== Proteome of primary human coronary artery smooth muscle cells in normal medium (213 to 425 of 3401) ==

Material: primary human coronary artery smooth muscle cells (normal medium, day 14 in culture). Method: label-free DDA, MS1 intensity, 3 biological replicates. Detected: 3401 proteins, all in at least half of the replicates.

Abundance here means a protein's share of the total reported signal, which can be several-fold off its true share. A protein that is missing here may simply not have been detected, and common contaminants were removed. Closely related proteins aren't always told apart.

- B7Z6S9 (Glucosylceramidase); 660 ppm
- A8K4Z4 (60S acidic ribosomal protein P0); 660 ppm
- EIF4A1 (Eukaryotic initiation factor 4A-I); 650 ppm
- HEXB (Beta-hexosaminidase subunit beta); 650 ppm
- TPD52L2 (Tumor protein D54); 640 ppm
- B4DJQ5 (cDNA FLJ59211, highly similar to Glucosidase 2 subunit beta); 630 ppm
- PGIS (Prostacyclin synthase); 610 ppm
- EPRS1 (Bifunctional glutamate/proline--tRNA ligase); 610 ppm
- B2R8Z8 (cDNA, FLJ94136, highly similar to Homo sapiens synaptotagmin binding, cytoplasmic RNA interacting protein (SYNCRIP), mRNA); 610 ppm
- KTN1 (Kinectin 1 (Kinesin receptor), isoform CRA_a); 600 ppm
- CSTB (CSTB protein); 600 ppm
- EEA1 (Early endosome antigen 1); 590 ppm
- HEL32 (Epididymis luminal protein 32); 590 ppm
- Q8WVX7 (Ribosomal protein S19); 590 ppm
- RACK1 (Small ribosomal subunit protein RACK1); 590 ppm
- B4DH02 (cDNA FLJ50510, highly similar to Heat shock 70 kDa protein 4); 590 ppm
- A8K8U1 (cDNA FLJ77762, highly similar to Homo sapiens cullin-associated and neddylation-dissociated 1 (CAND1), mRNA); 590 ppm
- PDLIM5 (PDZ and LIM domain 5, isoform CRA_c); 590 ppm
- CACNA2D1 (Voltage-dependent calcium channel subunit alpha-2/delta-1); 580 ppm
- Q5U043 (S-(hydroxymethyl)glutathione dehydrogenase); 580 ppm
- ERP29 (Endoplasmic reticulum resident protein 29); 580 ppm
- GLNC1 (Globin C1); 580 ppm
- FKBP9 (Peptidylprolyl isomerase); 580 ppm
- PCBP1 (Poly(rC)-binding protein 1); 580 ppm
- CCT6A (Chaperonin containing TCP1, subunit 6A (Zeta 1), isoform CRA_a); 580 ppm
- Q59H77 (T-complex protein 1 subunit gamma); 580 ppm
- HYOU1 (Hypoxia up-regulated protein 1); 580 ppm
- AHCY (Adenosylhomocysteinase); 570 ppm
- PPP2R1A (Protein phosphatase 2 (Formerly 2A), regulatory subunit A (PR 65), alpha isoform); 570 ppm
- RPS3A (Small ribosomal subunit protein eS1); 570 ppm
- WARS (Tryptophanyl-tRNA synthetase, isoform CRA_a); 570 ppm
- PALLD (Palladin); 560 ppm
- B2RCM3 (cDNA, FLJ96158, highly similar to Homo sapiens calpain 2, (m/II) large subunit (CAPN2), mRNA); 560 ppm
- TMED5 (Transmembrane emp24 domain-containing protein 5); 560 ppm
- P4HA2 (p4HA2 protein); 560 ppm
- PCYOX1 (Prenylcysteine oxidase 1); 560 ppm
- RPL3 (Large ribosomal subunit protein uL3); 550 ppm
- HSPE1 (10 kDa heat shock protein, mitochondrial); 550 ppm
- COPG1 (Coatomer subunit gamma-1); 550 ppm
- KIF5B (Kinesin-1 heavy chain); 550 ppm
- TXNDC5 (Thioredoxin domain-containing protein 5); 550 ppm
- ZYX (Zyxin); 550 ppm
- RPS25 (Small ribosomal subunit protein eS25); 550 ppm
- RAB11B (Ras-related protein Rab-11B); 540 ppm
- RANBP5 (RAN binding protein 5, isoform CRA_d); 540 ppm
- RPL7 (Ribosomal protein L7, isoform CRA_a); 540 ppm
- HADHA (Trifunctional enzyme subunit alpha, mitochondrial); 540 ppm
- MYO1C (Unconventional myosin-Ic); 540 ppm
- S100A4 (Protein S100-A4); 530 ppm
- TALDO1 (Transaldolase); 530 ppm
- YARS1 (Tyrosine--tRNA ligase, cytoplasmic); 530 ppm
- B2RBR9 (cDNA, FLJ95650, highly similar to Homo sapiens karyopherin (importin) beta 1 (KPNB1), mRNA); 530 ppm
- COPA (Coatomer subunit alpha); 520 ppm
- AP2A1 (AP-2 complex subunit alpha-1); 520 ppm
- S100A13 (Protein S100-A13); 520 ppm
- RPS4X (40S ribosomal protein S4); 520 ppm
- ANXA4 (Annexin A4); 520 ppm
- AKR1B1 (Aldo-keto reductase family 1 member B1); 520 ppm
- CAPNS1 (Calpain small subunit 1); 510 ppm
- EHD1 (EH domain-containing protein 1); 510 ppm
- PGD (6-phosphogluconate dehydrogenase, decarboxylating); 510 ppm
- seTCTP (Translationally-controlled tumor protein); 510 ppm
- RCN3 (Reticulocalbin-3); 500 ppm
- CLIC1 (Chloride intracellular channel protein 1); 500 ppm
- PYGB (Glycogen phosphorylase, brain form); 500 ppm
- EPB41L2 (Band 4.1-like protein 2); 500 ppm
- RHOA (Ras homolog gene family, member A, isoform CRA_a); 490 ppm
- CBR1 (Carbonyl reductase [NADPH] 1); 490 ppm
- HEL-S-47e (Epididymis secretory sperm binding protein Li 47e); 490 ppm
- CAMK2D (Calcium/calmodulin-dependent protein kinase type II subunit delta); 490 ppm
- ARHGAP1 (Rho GTPase-activating protein 1); 490 ppm
- STOM (Stomatin, isoform CRA_a); 480 ppm
- EIF2S2 (Eukaryotic translation initiation factor 2, subunit 2 beta, 38kDa); 480 ppm
- PYGL (Glycogen phosphorylase, liver form); 480 ppm
- A8K690 (cDNA FLJ76863, highly similar to Homo sapiens stress-induced-phosphoprotein 1 (Hsp70/Hsp90-organizing protein) (STIP1), mRNA); 480 ppm
- GNG12 (Guanine nucleotide-binding protein G(I)/G(S)/G(O) subunit gamma-12); 470 ppm
- RAD23B (UV excision repair protein RAD23 homolog B); 470 ppm
- HNRNPM (Heterogeneous nuclear ribonucleoprotein M); 470 ppm
- SUMF2 (Inactive C-alpha-formylglycine-generating enzyme 2); 470 ppm
- RPL10A (Large ribosomal subunit protein uL1); 470 ppm
- SERPINE1 (Serpin peptidase inhibitor, clade E (Nexin, plasminogen activator inhibitor type 1), member 1, isoform CRA_b); 460 ppm
- RPL5 (Large ribosomal subunit protein uL18); 460 ppm
- RAN (GTP-binding nuclear protein Ran); 460 ppm
- NPEPPS (Puromycin-sensitive aminopeptidase); 460 ppm
- EEF1B2 (Eukaryotic translation elongation factor 1 beta 2, isoform CRA_a); 460 ppm
- HIST1H4L (Histone H4); 460 ppm
- PDLIM7 (PDZ and LIM domain protein 7); 460 ppm
- PSMA1 (Proteasome subunit alpha type-1); 460 ppm
- CTNNA1 (Catenin alpha-1); 450 ppm
- A0A109NGN6 (Proteasome subunit alpha type); 450 ppm
- HADHB (Trifunctional enzyme subunit beta, mitochondrial); 450 ppm
- COL6A1 (Collagen alpha-1(VI) chain); 450 ppm
- TPM3nu (Tropomyosin 3 nu); 450 ppm
- A0A140VK65 (Testicular secretory protein Li 65); 450 ppm
- RPS18 (Small ribosomal subunit protein uS13); 440 ppm
- AKR1A1 (Aldo-keto reductase family 1 member A1); 440 ppm
- HEL-S-66p (Epididymis secretory sperm binding protein Li 66p); 440 ppm
- LAMP2 (Lysosome-associated membrane glycoprotein 2); 440 ppm
- NIBAN2 (Protein Niban 2); 440 ppm
- CCT4 (T-complex protein 1 subunit delta); 440 ppm
- B2RAN1 (UTP--glucose-1-phosphate uridylyltransferase); 440 ppm
- MMP14 (Matrix metalloproteinase 14 (Membrane-inserted)); 430 ppm
- ACTR2 (Actin-related protein 2); 430 ppm
- hCG_28765 (HCG28765, isoform CRA_b); 420 ppm
- RPS8 (40S ribosomal protein S8); 420 ppm
- HEL-S-276 (Proteasome subunit alpha type); 420 ppm
- PABPC1 (Polyadenylate-binding protein 1); 420 ppm
- H2AZ1 (Histone H2A.Z); 410 ppm
- MARCKS (Myristoylated alanine-rich C-kinase substrate); 410 ppm
- B4DTU7 (10-formyltetrahydrofolate dehydrogenase); 410 ppm
- FTL (Ferritin light chain); 410 ppm
- KRT19 (Keratin, type I cytoskeletal 19); 410 ppm
- B7Z9B1 (cDNA FLJ52398, highly similar to Cadherin-13); 410 ppm
- BCAP31 (B-cell receptor-associated protein 31); 400 ppm
- ASAH1 (N-acylsphingosine amidohydrolase (Acid ceramidase) 1, isoform CRA_c); 400 ppm
- LAP3 (Cytosol aminopeptidase); 400 ppm
- SEPT9 (Septin 9, isoform CRA_a); 400 ppm
- RPL12 (Large ribosomal subunit protein uL11); 400 ppm
- PSMD11 (26S proteasome non-ATPase regulatory subunit 11); 400 ppm
- PSMC3 (26S proteasome regulatory subunit 6A); 400 ppm
- SNX3 (Sorting nexin-3); 390 ppm
- GLUD1 (Epididymis tissue sperm binding protein Li 18mP); 390 ppm
- P3H1 (Prolyl 3-hydroxylase 1); 390 ppm
- GNAI2 (Guanine nucleotide-binding protein G(i) subunit alpha-2); 390 ppm
- RPS9 (40S ribosomal protein S9); 390 ppm
- COTL1 (Coactosin-like protein); 390 ppm
- PSMB1 (Proteasome subunit beta type-1); 380 ppm
- PGRMC2 (Membrane-associated progesterone receptor component 2); 380 ppm
- BASP1 (Brain acid soluble protein 1); 380 ppm
- RARS1 (Arginine--tRNA ligase, cytoplasmic); 380 ppm
- RBMX (RNA-binding motif protein, X chromosome); 380 ppm
- NAP1L1 (Nucleosome assembly protein 1-like 1, isoform CRA_a); 380 ppm
- RPL11 (Large ribosomal subunit protein uL5); 380 ppm
- CNN2 (Calponin); 380 ppm
- LMAN1 (Protein ERGIC-53); 380 ppm
- PEA15 (Phosphoprotein enriched in astrocytes 15, isoform CRA_a); 380 ppm
- RAB5C (RAB5C, member RAS oncogene family, isoform CRA_a); 380 ppm
- CNN1 (Calponin-1); 380 ppm
- HEL-S-129m (Epididymis secretory sperm binding protein Li 129m); 370 ppm
- FSCN1 (Fascin); 370 ppm
- RAP1B (RAP1B, member of RAS oncogene family, isoform CRA_a); 370 ppm
- TBCA (Tubulin-specific chaperone A); 370 ppm
- H3C1 (Histone H3.1); 370 ppm
- RPL7A (Large ribosomal subunit protein eL8); 370 ppm
- B4DEA8 (cDNA FLJ56425, highly similar to Very-long-chain specific acyl-CoAdehydrogenase, mitochondrial); 370 ppm
- RPL13A (60S ribosomal protein L13a); 360 ppm
- GFPT1 (Glutamine--fructose-6-phosphate aminotransferase [isomerizing] 1); 360 ppm
- B3KUB8 (cDNA FLJ39539 fis, clone PUAEN2008228, highly similar to Platelet glycoprotein 4); 350 ppm
- HEL-S-77 (Epididymis secretory protein Li 77); 350 ppm
- PGM3 (Phosphoacetylglucosamine mutase); 350 ppm
- B2RCM2 (cDNA, FLJ96156, highly similar to Homo sapiens leucyl-tRNA synthetase (LARS), mRNA); 340 ppm
- ARPC5 (Actin-related protein 2/3 complex subunit 5); 340 ppm
- TCP1 (T-complex protein 1 subunit alpha); 340 ppm
- COL14A1 (Collagen alpha-1(XIV) chain); 340 ppm
- USO1 (General vesicular transport factor p115); 340 ppm
- IFITM2 (IFITM2 protein); 340 ppm
- YBX1 (Y-box-binding protein 1); 330 ppm
- B2R761 (cDNA, FLJ93299, highly similar to Homo sapiens sterol carrier protein 2 (SCP2), mRNA); 330 ppm
- DLD (Dihydrolipoyl dehydrogenase); 330 ppm
- MAPK1 (Mitogen-activated protein kinase); 330 ppm
- B4E284 (cDNA FLJ51188, highly similar to N-acetylglucosamine-6-sulfatase (EC3.1.6.14)); 330 ppm
- NUTF2 (Nuclear transport factor 2, isoform CRA_a); 330 ppm
- CAVIN2 (Caveolae-associated protein 2); 330 ppm
- RPL23 (Large ribosomal subunit protein uL14); 330 ppm
- HNRNPU (Heterogeneous nuclear ribonucleoprotein U); 330 ppm
- LRRC59 (Leucine-rich repeat-containing protein 59); 330 ppm
- F4ZW66 (NF110b); 330 ppm
- PRKDC (DNA-dependent protein kinase catalytic subunit); 330 ppm
- DDX1 (ATP-dependent RNA helicase DDX1); 320 ppm
- RPS16 (Small ribosomal subunit protein uS9); 320 ppm
- ERP44 (Endoplasmic reticulum resident protein 44); 320 ppm
- UGGT1 (UDP-glucose:glycoprotein glucosyltransferase 1); 320 ppm
- eIF3a (Eukaryotic translation initiation factor 3 subunit A); 320 ppm
- RPL26 (Large ribosomal subunit protein uL24); 320 ppm
- COPB1 (Coatomer subunit beta); 320 ppm
- VPS35 (Vacuolar protein sorting-associated protein 35); 320 ppm
- TUBA1A (Tubulin alpha-1A chain); 320 ppm
- DBI (Diazepam binding inhibitor, splice form 1D(2)); 320 ppm
- BLVRB (Flavin reductase (NADPH)); 320 ppm
- RAB18 (Ras-related protein Rab-18); 320 ppm
- A8K132 (cDNA FLJ75476, highly similar to Homo sapiens glutaminase (GLS), mRNA); 320 ppm
- HEL-215 (Epididymis luminal protein 215); 310 ppm
- PSMA3 (Proteasome subunit alpha type-3); 310 ppm
- NARS1 (Asparagine--tRNA ligase, cytoplasmic); 310 ppm
- IMMT (MICOS complex subunit MIC60); 310 ppm
- HNRPD (Heterogeneous nuclear ribonucleoprotein D (AU-rich element RNA binding protein 1, 37kDa), isoform CRA_d); 310 ppm
- CDC37 (CDC37 cell division cycle 37 homolog (S. cerevisiae), isoform CRA_a); 310 ppm
- ARCN1 (Archain 1, isoform CRA_a); 310 ppm
- FHL2 (Four and a half LIM domains protein 2); 310 ppm
- TUFM (Elongation factor Tu, mitochondrial); 310 ppm
- RTCB (RNA-splicing ligase RtcB homolog); 310 ppm
- A0A140VJZ1 (Ubiquitin carboxyl-terminal hydrolase); 310 ppm
- ITGA2 (Integrin alpha-2); 310 ppm
- NSF (Vesicle-fusing ATPase); 300 ppm
- DNCL1 (Dynein light chain); 300 ppm
- HNRNPC (Heterogeneous nuclear ribonucleoproteins C1/C2); 300 ppm
- XRCC6 (X-ray repair cross-complementing protein 6); 300 ppm
- NAPA (Alpha-soluble NSF attachment protein); 300 ppm
- ACTR1A (Alpha-centractin); 300 ppm
- RPS28 (Small ribosomal subunit protein eS28); 300 ppm
- COX4I1 (Cytochrome c oxidase subunit 4 isoform 1, mitochondrial); 300 ppm
- PFKP (ATP-dependent 6-phosphofructokinase, platelet type); 300 ppm
- HNRNPH1 (Heterogeneous nuclear ribonucleoprotein H); 300 ppm
- IPO7 (Importin-7); 300 ppm
- DBN1 (Drebrin A); 290 ppm
- HINT1 (Adenosine 5'-monophosphoramidase HINT1); 290 ppm
- TFG/ALK (Tyrosine-protein kinase receptor); 290 ppm
- ST13 (Hsc70-interacting protein); 290 ppm
- Q53HV2 (T-complex protein 1 subunit eta); 290 ppm
- DCTN1 (Dynactin subunit 1); 290 ppm
- ATP2A2 (ATPase Ca++ transporting cardiac muscle slow twitch 2 isoform 1); 290 ppm
- MYL9 (Myosin regulatory light polypeptide 9); 290 ppm
- B2RAH5 (cDNA, FLJ94919, highly similar to Homo sapiens protein phosphatase 1, regulatory (inhibitor) subunit 12A (PPP1R12A), mRNA); 290 ppm